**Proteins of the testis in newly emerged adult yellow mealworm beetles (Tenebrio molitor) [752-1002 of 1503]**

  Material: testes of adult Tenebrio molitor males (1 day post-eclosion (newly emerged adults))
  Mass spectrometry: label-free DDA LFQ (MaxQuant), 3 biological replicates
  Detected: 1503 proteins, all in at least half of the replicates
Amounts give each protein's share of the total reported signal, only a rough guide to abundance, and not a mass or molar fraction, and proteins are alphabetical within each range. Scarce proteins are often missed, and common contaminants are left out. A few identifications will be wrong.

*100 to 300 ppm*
id,description
XP_068892409.1,ubiquitin-like modifier-activating enzyme 1
XP_068892854.1,eukaryotic translation initiation factor 6
XP_068892874.1,cartilage oligomeric matrix protein
XP_068894019.1,"presequence protease, mitochondrial"
XP_068894129.1,receptor expression-enhancing protein 5
XP_068894537.1,protein lethal(2)essential for life
XP_068894653.1,"3(2),5-bisphosphate nucleotidase 1"
XP_068894654.1,proliferating cell nuclear antigen
XP_068895269.1,probable ATP-dependent RNA helicase DDX53
XP_068895706.1,V-type proton ATPase subunit G-like
XP_068896650.1,uncharacterized protein dpy
XP_068896702.1,dolichyl-diphosphooligosaccharide--protein glycosyltransferase 48 kDa subunit
XP_068896877.1,MICOS complex subunit Mic60 isoform X1
XP_068897159.1,myophilin
XP_068897172.1,RNA-binding protein cabeza-like isoform X2
XP_068897284.1,endoplasmic reticulum resident protein 44
XP_068897911.1,probable nuclear transport factor 2 isoform X1
XP_068898461.1,pyridoxal phosphate homeostasis protein
XP_068898525.1,ubiquitin carboxyl-terminal hydrolase 5
XP_068898650.1,uncharacterized protein
XP_068899461.1,isocitrate dehydrogenase
XP_068899682.1,testin
XP_068900147.1,small ribosomal subunit protein eS1
XP_068900749.1,endothelial differentiation-related factor 1 homolog
XP_068902314.1,thioredoxin-related transmembrane protein 1-like
XP_068902497.1,ruvB-like 2
XP_068902586.1,uncharacterized protein
XP_068903121.1,COP9 signalosome complex subunit 8
XP_068903438.1,prostaglandin reductase 1-like
XP_068903903.1,ATP-dependent Clp protease proteolytic subunit-like
XP_068904082.1,cuticle protein 19-like
XP_068904091.1,rhodanese domain-containing protein CG4456-like
XP_068904285.1,endocuticle structural glycoprotein SgAbd-4-like
XP_068904374.1,small nuclear ribonucleoprotein F
XP_068904456.1,inter-alpha-trypsin inhibitor heavy chain H4-like isoform X1
XP_068904564.1,secernin-3
XP_068904766.1,protein nessun dorma
XP_068904910.1,endocuticle structural glycoprotein SgAbd-5-like
XP_068904927.1,glutamate--cysteine ligase
XP_068905391.1,26S proteasome non-ATPase regulatory subunit 7
XP_068905708.1,large ribosomal subunit protein uL4
XP_068905751.1,"aspartate aminotransferase, cytoplasmic-like"
XP_068905755.1,uncharacterized protein
XP_068905939.1,dolichyl-diphosphooligosaccharide--protein glycosyltransferase subunit 2
XP_068905983.1,large ribosomal subunit protein uL15
XP_068906042.1,small ribosomal subunit protein eS10-like
XP_068906261.1,B-box type zinc finger protein ncl-1 isoform X3
XP_068906660.1,ATP-dependent (S)-NAD(P)H-hydrate dehydratase
XP_068906712.1,protein NDRG3 isoform X4
XP_068907190.1,uncharacterized protein hmw
XP_068907262.1,FGFR1 oncogene partner 2 homolog
XP_068908009.1,uridine diphosphate glucose pyrophosphatase NUDT14-like
XP_068908270.1,uncharacterized protein
XP_068908416.1,"ATP synthase subunit g, mitochondrial"
XP_068909098.1,proteasome subunit alpha type-6-like
XP_068909325.1,nuclear receptor-binding factor 2
XP_068909710.1,isoaspartyl peptidase/L-asparaginase-like
XP_068910326.1,saccharopine dehydrogenase-like oxidoreductase isoform X2
XP_068910474.1,"acetyl-CoA acetyltransferase, mitochondrial isoform X2"
XP_068911245.1,eukaryotic translation initiation factor 3 subunit I
XP_068911255.1,circadian clock-controlled protein daywake-like
XP_068911260.1,NADH dehydrogenase [ubiquinone] 1 alpha subcomplex assembly factor 2
XP_068911613.1,U6 snRNA-associated Sm-like protein LSm1
XP_068912158.1,methionine aminopeptidase 1 isoform X1
XP_068912623.1,small COPII coat GTPase SAR1B isoform X1
XP_068912821.1,waprin-like protein
XP_068912848.1,src substrate cortactin
XP_068913914.1,proteasome subunit alpha type-1-like
XP_068913942.1,rho GDP-dissociation inhibitor 2
XP_068913959.1,uncharacterized protein
XP_068914236.1,SUMO-conjugating enzyme UBC9-B
XP_068914600.1,"uncharacterized protein, partial"
XP_068915038.1,cathepsin B-like cysteine proteinase
XP_068915188.1,serine hydroxymethyltransferase isoform X2
XP_068915434.1,enkurin domain-containing protein 1-like isoform X3
XP_068916863.1,adenylate kinase
XP_068916992.1,"probable hydroxyacid-oxoacid transhydrogenase, mitochondrial"
XP_068917373.1,"trans-1,2-dihydrobenzene-1,2-diol dehydrogenase-like"
XP_068918144.1,V-type proton ATPase subunit E isoform X2
XP_068918403.1,venom allergen 3-like

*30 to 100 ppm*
id,protein_name
XP_068892372.1,ubiquitin-conjugating enzyme E2-22 kDa
XP_068892491.1,ATM interactor
XP_068892498.1,palmitoyl-protein thioesterase 1
XP_068892686.1,glutathione S-transferase 1-like
XP_068892990.1,peroxisomal multifunctional enzyme type 2 isoform X1
XP_068893203.1,serine/threonine-protein phosphatase 5 isoform X2
XP_068893290.1,RNA-binding protein Pasilla isoform X4
XP_068893397.1,ciliary microtubule inner protein 1-like
XP_068893614.1,trichohyalin-like
XP_068893745.1,epidermal growth factor receptor substrate 15-like 1 isoform X6
XP_068893777.1,proteasome subunit alpha type-4
XP_068893884.1,CLIP domain-containing serine protease HP8-like
XP_068894066.1,proteasome subunit beta type-4
XP_068894359.1,uncharacterized protein
XP_068894362.1,N-acetylneuraminate lyase-like
XP_068894395.1,protein DEK-like isoform X2
XP_068894660.1,small ribosomal subunit protein eS25
XP_068894764.1,synaptic vesicle membrane protein VAT-1 homolog-like isoform X2
XP_068895025.1,zinc finger protein ZPR1
XP_068895283.1,proteasomal ubiquitin receptor ADRM1-B
XP_068895294.1,proteasome subunit beta type-2-like
XP_068895542.1,thioredoxin-like protein 1 isoform X2
XP_068895614.1,peptidyl-prolyl cis-trans isomerase FKBP8
XP_068895679.1,ecdysteroid-phosphate phosphatase isoform X2
XP_068896043.1,probable aminopeptidase NPEPL1
XP_068896078.1,small ribosomal subunit protein eS17
XP_068896189.1,uncharacterized oxidoreductase YjmC-like isoform X1
XP_068896194.1,uncharacterized oxidoreductase YjmC-like
XP_068896228.1,crustapain-like
XP_068896292.1,ice-structuring glycoprotein-like
XP_068896492.1,NADH dehydrogenase [ubiquinone] 1 beta subcomplex subunit 3
XP_068896723.1,serine/arginine-rich splicing factor 7-like isoform X2
XP_068896753.1,uncharacterized protein
XP_068896869.1,dynactin subunit 2
XP_068897071.1,"enoyl-CoA delta isomerase 1, mitochondrial-like"
XP_068897788.1,uncharacterized protein Nf-YB
XP_068897845.1,"medium-chain specific acyl-CoA dehydrogenase, mitochondrial-like"
XP_068898103.1,enoyl-CoA delta isomerase 2-like
XP_068898285.1,protein peste-like isoform X2
XP_068898452.1,NADH dehydrogenase [ubiquinone] 1 alpha subcomplex subunit 5
XP_068898470.1,"NADH dehydrogenase [ubiquinone] 1 beta subcomplex subunit 11, mitochondrial"
XP_068898598.1,mRNA-decapping enzyme 1B
XP_068898726.1,cytosolic non-specific dipeptidase-like
XP_068898727.1,PHD finger-like domain-containing protein 5A
XP_068898739.1,zinc finger protein on ecdysone puffs-like isoform X1
XP_068899148.1,"malate dehydrogenase, mitochondrial-like"
XP_068899699.1,"delta-1-pyrroline-5-carboxylate dehydrogenase, mitochondrial"
XP_068899881.1,phosphoglucomutase
XP_068899957.1,transcriptional activator protein Pur-alpha isoform X3
XP_068900019.1,bleomycin hydrolase
XP_068900439.1,ankyrin repeat domain-containing protein 50-like
XP_068900520.1,circadian clock-controlled protein daywake-like
XP_068900638.1,failed axon connections isoform X2
XP_068900805.1,leucine-rich repeat-containing protein 51-like
XP_068900890.1,D-altritol 5-dehydrogenase-like
XP_068900950.1,uncharacterized protein fest isoform X1
XP_068901203.1,eukaryotic translation initiation factor 4E transporter-like isoform X2
XP_068901547.1,putative fatty acyl-CoA reductase CG8306
XP_068901614.1,RILP-like protein homolog isoform X4
XP_068901710.1,tubulin gamma-1 chain-like
XP_068901909.1,ATP-citrate synthase isoform X2
XP_068902000.1,SANT and BTB domain regulator of class switch recombination
XP_068902038.1,uncharacterized protein
XP_068902328.1,spermine synthase isoform X1
XP_068902370.1,sperm-associated antigen 6-like
XP_068902760.1,Golgi reassembly-stacking protein 2
XP_068902827.1,uncharacterized protein
XP_068903010.1,UPF0184 protein AAEL002161
XP_068903200.1,"trifunctional enzyme subunit alpha, mitochondrial"
XP_068903726.1,D-3-phosphoglycerate dehydrogenase
XP_068903776.1,retinaldehyde-binding protein 1
XP_068903819.1,importin subunit alpha-3
XP_068903847.1,collagen alpha-2(IV) chain
XP_068903939.1,immunoglobulin-binding protein 1b isoform X2
XP_068904171.1,uncharacterized protein C05D11.1-like
XP_068904180.1,importin-5
XP_068904258.1,laminin subunit gamma-1 isoform X1
XP_068904455.1,inter-alpha-trypsin inhibitor heavy chain H4-like isoform X7
XP_068904469.1,"6-phosphogluconate dehydrogenase, decarboxylating"
XP_068904556.1,"NAD(P) transhydrogenase, mitochondrial-like"
XP_068904990.1,eukaryotic initiation factor 4A-I-like
XP_068905067.1,MICOS complex subunit MIC27 isoform X2
XP_068905150.1,prohibitin 1
XP_068905284.1,beta-lactamase-like protein 2 homolog
XP_068905325.1,lysosomal phospholipase A and acyltransferase-like
XP_068905750.1,coiled-coil domain-containing protein 6-like isoform X2
XP_068905759.1,small ribosomal subunit protein eS4 isoform X2
XP_068905771.1,proteasome subunit alpha type-7-1-like
XP_068905804.1,large ribosomal subunit protein uL2
XP_068905873.1,ras-related protein Rab-5B
XP_068905912.1,probable pseudouridine-5-phosphatase isoform X3
XP_068905949.1,uncharacterized protein
XP_068906036.1,RING finger protein 141-like
XP_068906320.1,eukaryotic translation initiation factor 3 subunit F-1
XP_068907131.1,spondin-1 isoform X2
XP_068907277.1,reticulon-1 isoform X1
XP_068907287.1,putative E3 ubiquitin-protein ligase UBR7
XP_068907304.1,rab GDP dissociation inhibitor alpha
XP_068907432.1,kinesin-like protein subito isoform X2
XP_068907892.1,small ribosomal subunit protein uS5
XP_068908012.1,programmed cell death protein 6 isoform X3
XP_068908198.1,large ribosomal subunit protein uL6
XP_068908350.1,uncharacterized protein
XP_068908397.1,"apoptosis-inducing factor 1, mitochondrial isoform X1"
XP_068908570.1,soma ferritin-like
XP_068908712.1,probable phosphoserine aminotransferase
XP_068908749.1,tubulin alpha-1A chain
XP_068908966.1,small ribosomal subunit protein uS15
XP_068909242.1,uncharacterized protein
XP_068909480.1,large ribosomal subunit protein eL20
XP_068909504.1,putative uncharacterized protein DDB_G0268364
XP_068909510.1,"lon protease homolog, mitochondrial isoform X2"
XP_068909614.1,uncharacterized protein
XP_068909936.1,LDLR chaperone boca
XP_068910074.1,proteasome subunit alpha type-2
XP_068910215.1,uncharacterized protein
XP_068910300.1,mitochondrial proton/calcium exchanger protein
XP_068910451.1,large ribosomal subunit protein eL28
XP_068910541.1,serine protease snake-like
XP_068910645.1,aldo-keto reductase family 1 member B1-like
XP_068910711.1,bifunctional purine biosynthesis protein ATIC
XP_068910965.1,uncharacterized protein
XP_068910978.1,protein hu-li tai shao isoform X3
XP_068910984.1,insulin-like growth factor-binding protein complex acid labile subunit
XP_068910993.1,sorbitol dehydrogenase-like
XP_068911001.1,protein PRRC2C isoform X5
XP_068911166.1,glycerol-3-phosphate dehydrogenase
XP_068911382.1,26S proteasome non-ATPase regulatory subunit 5
XP_068911682.1,"asparagine--tRNA ligase, cytoplasmic"
XP_068911862.1,vacuolar protein sorting-associated protein 4
XP_068911996.1,nucleoprotein TPR-like isoform X4
XP_068911999.1,putative aldehyde dehydrogenase family 7 member A1 homolog
XP_068912099.1,proliferation-associated protein 2G4
XP_068912497.1,B1 protein-like isoform X2
XP_068912632.1,RNA-binding protein 1-like isoform X2
XP_068912758.1,cytoplasmic dynein 1 intermediate chain isoform X25
XP_068912760.1,"pyruvate dehydrogenase E1 component subunit beta, mitochondrial"
XP_068912788.1,RNA-binding protein FXR1 isoform X3
XP_068913229.1,protein transport protein Sec31A isoform X2
XP_068913355.1,uncharacterized protein
XP_068913683.1,large ribosomal subunit protein uL3
XP_068913957.1,6-phosphogluconolactonase
XP_068913999.1,alpha-crystallin A chain-like
XP_068914204.1,allergen Cr-PI-like
XP_068914389.1,dihydrolipoyllysine-residue acetyltransferase component of pyruvate dehydrogenase complex isoform X1
XP_068914540.1,cyclin-dependent kinase 5 homolog isoform X3
XP_068914661.1,uncharacterized protein
XP_068914705.1,3-hydroxyacyl-CoA dehydrogenase type-2 isoform X2
XP_068914803.1,L-xylulose reductase-like
XP_068914984.1,tumor susceptibility gene 101 protein
XP_068915070.1,uncharacterized protein
XP_068915105.1,26S proteasome regulatory subunit 7
XP_068915445.1,28 kDa heat- and acid-stable phosphoprotein
XP_068915596.1,glyceraldehyde-3-phosphate dehydrogenase-like
XP_068915600.1,"NFU1 iron-sulfur cluster scaffold homolog, mitochondrial-like"
XP_068915609.1,eukaryotic translation initiation factor 4E-binding protein
XP_068915627.1,antichymotrypsin-2-like
XP_068916180.1,importin-7 isoform X2
XP_068916272.1,ubiquitin-conjugating enzyme E2 N
XP_068916291.1,uncharacterized protein
XP_068916592.1,DE-cadherin
XP_068916948.1,twitchin isoform X37
XP_068917024.1,FAD-linked sulfhydryl oxidase ALR
XP_068917125.1,transketolase-like protein 2 isoform X2
XP_068917152.1,26S proteasome non-ATPase regulatory subunit 2
XP_068917633.1,GPI ethanolamine phosphate transferase 1-like
XP_068917696.1,UMP-CMP kinase
XP_068917909.1,large ribosomal subunit protein eL18
XP_068918078.1,"guanosine-3,5-bis(diphosphate) 3-pyrophosphohydrolase MESH1"
XP_068918187.1,alanine aminotransferase 1
XP_068918327.1,viral IAP-associated factor homolog